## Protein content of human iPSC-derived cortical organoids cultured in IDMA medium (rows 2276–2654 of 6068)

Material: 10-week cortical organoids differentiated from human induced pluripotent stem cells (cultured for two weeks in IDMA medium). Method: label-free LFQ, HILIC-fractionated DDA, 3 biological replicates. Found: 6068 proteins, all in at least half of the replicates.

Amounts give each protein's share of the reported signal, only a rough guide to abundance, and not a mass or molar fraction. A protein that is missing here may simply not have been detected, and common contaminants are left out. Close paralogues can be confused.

| Gene | Share (ppm) | Seen in |
| --- | --- | --- |
| RAB24 | 62 | 3/3 |
| ATP2B3 | 62 | 3/3 |
| ARMC6 | 62 | 3/3 |
| IDS | 62 | 3/3 |
| LYRM7 | 62 | 3/3 |
| RBM10 | 62 | 3/3 |
| NECTIN2 | 62 | 3/3 |
| GRAMD1A | 62 | 3/3 |
| TCOF1 | 62 | 3/3 |
| RELA | 62 | 3/3 |
| UCHL3 | 62 | 3/3 |
| SNW1 | 62 | 3/3 |
| DAB2IP | 62 | 3/3 |
| PPID | 62 | 3/3 |
| MAP4K3 | 61 | 3/3 |
| CDO1 | 61 | 2/3 |
| CNKSR2 | 61 | 3/3 |
| GALE | 61 | 3/3 |
| PAK5 | 61 | 3/3 |
| NDUFA12 | 61 | 3/3 |
| SLC1A4 | 61 | 3/3 |
| RPS6KA3 | 61 | 3/3 |
| LGALS3BP | 61 | 3/3 |
| CCDC50 | 61 | 3/3 |
| SUN2 | 61 | 3/3 |
| RAB9A | 61 | 3/3 |
| EVL | 61 | 3/3 |
| ADSL | 61 | 3/3 |
| MAPK8 | 60 | 3/3 |
| ZMYND8 | 60 | 3/3 |
| FAM120A | 60 | 3/3 |
| NENF | 60 | 3/3 |
| ETHE1 | 60 | 3/3 |
| IGLON5 | 60 | 3/3 |
| ARL2 | 60 | 3/3 |
| APOE | 60 | 3/3 |
| NME3 | 60 | 3/3 |
| PDPR | 60 | 3/3 |
| KIAA0513 | 60 | 3/3 |
| GRIP1 | 60 | 3/3 |
| ARL8B | 60 | 3/3 |
| CDK11B | 60 | 3/3 |
| NAA10 | 60 | 3/3 |
| DCHS1 | 60 | 3/3 |
| DYRK1A | 60 | 3/3 |
| UBE2V2 | 60 | 3/3 |
| TBK1 | 60 | 3/3 |
| OPTN | 60 | 3/3 |
| TBL1XR1 | 60 | 3/3 |
| THBS1 | 60 | 3/3 |
| MEX3A | 60 | 3/3 |
| RASA1 | 60 | 3/3 |
| NRDC | 60 | 3/3 |
| PSME4 | 60 | 3/3 |
| TMT1A | 60 | 3/3 |
| ECI1 | 60 | 3/3 |
| C1QTNF4 | 59 | 3/3 |
| VTI1B | 59 | 3/3 |
| WDFY1 | 59 | 3/3 |
| MCCC1 | 59 | 3/3 |
| ITPK1 | 59 | 3/3 |
| PPIP5K2 | 59 | 3/3 |
| CHMP6 | 59 | 3/3 |
| NUP88 | 59 | 3/3 |
| NACAD | 59 | 3/3 |
| KPNA1 | 59 | 3/3 |
| CTTNBP2NL | 59 | 3/3 |
| PEX14 | 59 | 3/3 |
| MTX1 | 59 | 3/3 |
| AK3 | 59 | 3/3 |
| ASRGL1 | 59 | 3/3 |
| KIAA1549 | 59 | 3/3 |
| SAMHD1 | 59 | 3/3 |
| FAF1 | 59 | 3/3 |
| HEXA | 59 | 3/3 |
| ATP5F1EP2/ATP5F1E | 59 | 2/3 |
| DEGS1 | 59 | 3/3 |
| SEPTIN8 | 59 | 3/3 |
| AP2S1 | 59 | 3/3 |
| IGBP1 | 58 | 3/3 |
| PIK3C2B | 58 | 3/3 |
| ATRN | 58 | 3/3 |
| ACOT13 | 58 | 3/3 |
| CDV3 | 58 | 3/3 |
| PWP1 | 58 | 3/3 |
| NUP62 | 58 | 3/3 |
| PSME3 | 58 | 3/3 |
| RASGRP2 | 58 | 3/3 |
| EMC8 | 58 | 3/3 |
| SWAP70 | 58 | 3/3 |
| PREB | 58 | 3/3 |
| SIRT3 | 58 | 3/3 |
| SKIC2 | 58 | 3/3 |
| PEX5 | 58 | 3/3 |
| METAP2 | 58 | 3/3 |
| ADRA2A | 58 | 3/3 |
| FAT3 | 58 | 3/3 |
| NDUFS5 | 58 | 3/3 |
| RAD21 | 58 | 3/3 |
| LEMD2 | 58 | 3/3 |
| SCD | 58 | 3/3 |
| PPP2CA | 57 | 3/3 |
| FOXK1 | 57 | 3/3 |
| DIRAS1 | 57 | 3/3 |
| PPP4C | 57 | 3/3 |
| MAP2K4 | 57 | 3/3 |
| SMG8 | 57 | 3/3 |
| DYNLRB1 | 57 | 3/3 |
| AKAP8L | 57 | 3/3 |
| BCCIP | 57 | 3/3 |
| MFGE8 | 57 | 3/3 |
| SKIC3 | 57 | 3/3 |
| PBX1 | 57 | 3/3 |
| MMP15 | 57 | 3/3 |
| GTF3C5 | 57 | 3/3 |
| UNC13A | 56 | 3/3 |
| MRPL23 | 56 | 3/3 |
| ARFGEF3 | 56 | 3/3 |
| DNAJB2 | 56 | 3/3 |
| TEX10 | 56 | 3/3 |
| PDE6D | 56 | 3/3 |
| MVB12B | 56 | 3/3 |
| TRAPPC4 | 56 | 3/3 |
| RAB33A | 56 | 3/3 |
| RPA2 | 56 | 3/3 |
| BOLA2 | 56 | 3/3 |
| DTYMK | 56 | 3/3 |
| PPP2R2D | 56 | 3/3 |
| RANBP6 | 56 | 3/3 |
| P4HA1 | 56 | 3/3 |
| DFFA | 56 | 3/3 |
| AGO1 | 56 | 3/3 |
| RAB9B | 56 | 3/3 |
| ZPR1 | 56 | 3/3 |
| NXN | 56 | 3/3 |
| FRRS1L | 56 | 3/3 |
| DGUOK | 55 | 3/3 |
| GCLC | 55 | 3/3 |
| SCG2 | 55 | 3/3 |
| ARMC10 | 55 | 3/3 |
| OGFR | 55 | 3/3 |
| VPS52 | 55 | 3/3 |
| HSPE1-MOB4 | 55 | 3/3 |
| LMNA | 55 | 3/3 |
| SLAIN2 | 55 | 3/3 |
| RBBP9 | 55 | 3/3 |
| PSMF1 | 55 | 3/3 |
| PRKAB2 | 55 | 3/3 |
| MRPS35 | 55 | 3/3 |
| IDE | 55 | 3/3 |
| ARID1B | 55 | 3/3 |
| NELL2 | 55 | 3/3 |
| GUCY1A1 | 55 | 3/3 |
| PKN1 | 55 | 3/3 |
| OSBPL6 | 55 | 3/3 |
| DNAJC3 | 55 | 3/3 |
| CALB2 | 55 | 3/3 |
| PDZRN3 | 55 | 3/3 |
| TENM3 | 55 | 3/3 |
| ANKRD17 | 55 | 3/3 |
| SEMA3C | 55 | 3/3 |
| SCD5 | 55 | 3/3 |
| AGPAT4 | 55 | 3/3 |
| MTMR2 | 55 | 3/3 |
| TOMM40 | 55 | 3/3 |
| ACBD6 | 54 | 3/3 |
| DNPH1 | 54 | 3/3 |
| PALM2AKAP2 | 54 | 3/3 |
| SLIRP | 54 | 3/3 |
| SMARCA1 | 54 | 3/3 |
| SGPL1 | 54 | 3/3 |
| LIN7A | 54 | 3/3 |
| DTX3 | 54 | 3/3 |
| UQCRH | 54 | 3/3 |
| RPL19 | 54 | 3/3 |
| SPIN1 | 54 | 3/3 |
| PITPNC1 | 54 | 3/3 |
| APLP2 | 54 | 3/3 |
| CASP3 | 54 | 3/3 |
| LYPLA1 | 54 | 3/3 |
| RBM15B | 54 | 3/3 |
| GMPPA | 54 | 3/3 |
| CHLSN | 54 | 3/3 |
| RNASEH1 | 54 | 3/3 |
| PCNP | 54 | 3/3 |
| PPP1R9A | 54 | 3/3 |
| VRK1 | 54 | 3/3 |
| ENSA | 53 | 3/3 |
| FIP1L1 | 53 | 3/3 |
| GRIK3 | 53 | 3/3 |
| MAN2B1 | 53 | 3/3 |
| NELFA | 53 | 3/3 |
| NDUFA4 | 53 | 3/3 |
| ARVCF | 53 | 3/3 |
| WDR13 | 53 | 3/3 |
| GPC4 | 53 | 3/3 |
| AASS | 53 | 3/3 |
| CLVS1 | 53 | 3/3 |
| ARFGAP2 | 53 | 3/3 |
| ZC3H14 | 53 | 3/3 |
| LMTK3 | 53 | 3/3 |
| RGMA | 53 | 3/3 |
| DCAF1 | 53 | 3/3 |
| PSMB2 | 53 | 3/3 |
| WIPI2 | 53 | 3/3 |
| UBE2L6 | 53 | 3/3 |
| NAT10 | 53 | 3/3 |
| GPRIN3 | 53 | 3/3 |
| MAT2B | 53 | 3/3 |
| SPIRE1 | 53 | 3/3 |
| PEPD | 53 | 3/3 |
| LINGO1 | 53 | 3/3 |
| CNTNAP1 | 53 | 3/3 |
| MAD1L1 | 53 | 3/3 |
| GK/GK3 | 52 | 3/3 |
| GSTA4 | 52 | 3/3 |
| COX7A2 | 52 | 2/3 |
| GIPC1 | 52 | 3/3 |
| SPG7 | 52 | 3/3 |
| LGALS3 | 52 | 3/3 |
| RCC1 | 52 | 3/3 |
| TPRG1L | 52 | 3/3 |
| NAGA | 52 | 3/3 |
| RANBP9 | 52 | 3/3 |
| C2CD2L | 52 | 3/3 |
| TCF25 | 52 | 3/3 |
| RAB1B | 52 | 2/3 |
| PTBP1 | 52 | 3/3 |
| ABRAXAS2 | 52 | 3/3 |
| SRSF11 | 52 | 3/3 |
| RAVER1 | 52 | 3/3 |
| RIDA | 52 | 3/3 |
| SSR1 | 52 | 3/3 |
| PBDC1 | 52 | 3/3 |
| SMNDC1 | 52 | 3/3 |
| TCEA1 | 51 | 3/3 |
| CLSTN1 | 51 | 3/3 |
| EIF2B1 | 51 | 3/3 |
| SNX5 | 51 | 3/3 |
| PPP1R14B | 51 | 3/3 |
| FUBP3 | 51 | 3/3 |
| CPLX2 | 51 | 3/3 |
| RPL28 | 51 | 3/3 |
| TMEM11 | 51 | 3/3 |
| TRAFD1 | 51 | 3/3 |
| ALS2 | 51 | 3/3 |
| EIF4E2 | 51 | 3/3 |
| YES1 | 51 | 3/3 |
| PGM2 | 51 | 3/3 |
| CAMLG | 51 | 3/3 |
| QRICH1 | 51 | 3/3 |
| MRPL4 | 51 | 3/3 |
| DGLUCY | 51 | 3/3 |
| NIT1 | 51 | 3/3 |
| BID | 51 | 3/3 |
| PQBP1 | 51 | 3/3 |
| GRIA3 | 51 | 3/3 |
| ADAP1 | 50 | 3/3 |
| TFCP2 | 50 | 3/3 |
| UNK | 50 | 3/3 |
| FLAD1 | 50 | 3/3 |
| LAMTOR3 | 50 | 3/3 |
| STK4 | 50 | 3/3 |
| TAMM41 | 50 | 3/3 |
| CNBP | 50 | 3/3 |
| ZNG1A/ZNG1C/ZNG1E | 50 | 3/3 |
| EPB41L2 | 50 | 3/3 |
| RYR2 | 50 | 3/3 |
| MDC1 | 50 | 3/3 |
| VPS8 | 50 | 3/3 |
| APRT | 50 | 3/3 |
| WDR26 | 50 | 3/3 |
| CDKN1B | 50 | 3/3 |
| SF3B5 | 50 | 3/3 |
| SUN1 | 50 | 3/3 |
| PTCD3 | 49 | 3/3 |
| STAMBP | 49 | 3/3 |
| SCO1 | 49 | 3/3 |
| NOL9 | 49 | 3/3 |
| EEF1E1 | 49 | 3/3 |
| NAA35 | 49 | 3/3 |
| OXR1 | 49 | 3/3 |
| MPC2 | 49 | 3/3 |
| IQGAP1 | 49 | 3/3 |
| SMARCC1 | 49 | 3/3 |
| GLUL | 49 | 3/3 |
| CRNKL1 | 49 | 3/3 |
| SH3GL3 | 49 | 3/3 |
| KDM3B | 49 | 3/3 |
| BRD2 | 49 | 3/3 |
| CPSF1 | 49 | 3/3 |
| MON2 | 49 | 3/3 |
| ZMPSTE24 | 49 | 3/3 |
| WIZ | 49 | 3/3 |
| PREX1 | 49 | 3/3 |
| MCM2 | 49 | 3/3 |
| SLC17A7 | 49 | 3/3 |
| RBM3 | 49 | 3/3 |
| SYNRG | 49 | 3/3 |
| BTBD17 | 48 | 3/3 |
| RDH11 | 48 | 3/3 |
| CPOX | 48 | 3/3 |
| PPIL3 | 48 | 3/3 |
| ZC3H18 | 48 | 3/3 |
| MAGI3 | 48 | 3/3 |
| DBI | 48 | 3/3 |
| ABCF2 | 48 | 3/3 |
| L2HGDH | 48 | 3/3 |
| JMJD6 | 48 | 3/3 |
| NOVA1 | 48 | 3/3 |
| DMD | 48 | 3/3 |
| C8orf82 | 48 | 3/3 |
| NFS1 | 48 | 3/3 |
| EMC2 | 48 | 3/3 |
| SLC44A2 | 48 | 3/3 |
| SERPINB6 | 48 | 3/3 |
| HDHD3 | 48 | 3/3 |
| MRPS18B | 48 | 3/3 |
| APBB1 | 48 | 3/3 |
| UROD | 48 | 3/3 |
| FAM50A | 48 | 3/3 |
| BROX | 48 | 3/3 |
| HEATR5B | 48 | 3/3 |
| DCUN1D1 | 48 | 3/3 |
| STK32C | 48 | 3/3 |
| SPARC | 48 | 3/3 |
| SNX15 | 48 | 3/3 |
| TTC9 | 48 | 3/3 |
| KGD4 | 48 | 3/3 |
| HID1 | 48 | 3/3 |
| TUBGCP2 | 47 | 3/3 |
| TMCO1 | 47 | 3/3 |
| MTMR9 | 47 | 3/3 |
| NCOA5 | 47 | 3/3 |
| TMED4 | 47 | 3/3 |
| IRF2BP1 | 47 | 3/3 |
| LAS1L | 47 | 3/3 |
| DHX29 | 47 | 3/3 |
| GNAI3 | 47 | 3/3 |
| SLC39A10 | 47 | 3/3 |
| THUMPD1 | 47 | 3/3 |
| EIF2B4 | 47 | 3/3 |
| GBE1 | 47 | 3/3 |
| MRPS5 | 47 | 3/3 |
| IGFBP5 | 47 | 3/3 |
| RSF1 | 47 | 3/3 |
| PPM1L | 47 | 3/3 |
| CELF1 | 47 | 3/3 |
| NDUFB3 | 47 | 3/3 |
| SFRP1 | 47 | 3/3 |
| NCK1 | 47 | 3/3 |
| XAB2 | 47 | 3/3 |
| SYNGR3 | 47 | 3/3 |
| ACAD8 | 47 | 3/3 |
| AK2 | 47 | 3/3 |
| DCAKD | 46 | 3/3 |
| WBP2 | 46 | 3/3 |
| NUDCD2 | 46 | 3/3 |
| TOM1 | 46 | 3/3 |
| RTCA | 46 | 3/3 |
| RRAGA | 46 | 3/3 |
| UNC119B | 46 | 3/3 |
| DOHH | 46 | 3/3 |
| TAOK2 | 46 | 3/3 |
| KIF5A | 46 | 3/3 |
| SAP130 | 46 | 3/3 |
| MLYCD | 46 | 3/3 |
| STAT3 | 46 | 3/3 |
| NKRF | 46 | 3/3 |
| PYCR2 | 46 | 3/3 |
| FAM107B | 46 | 3/3 |
| DNAJA3 | 46 | 3/3 |
| GGA1 | 46 | 3/3 |
| CAPNS1 | 46 | 3/3 |
| MRPL44 | 46 | 3/3 |
| PLS3 | 46 | 3/3 |
| ALG9 | 46 | 3/3 |
| RAB33B | 46 | 3/3 |
| PIP4K2A | 46 | 3/3 |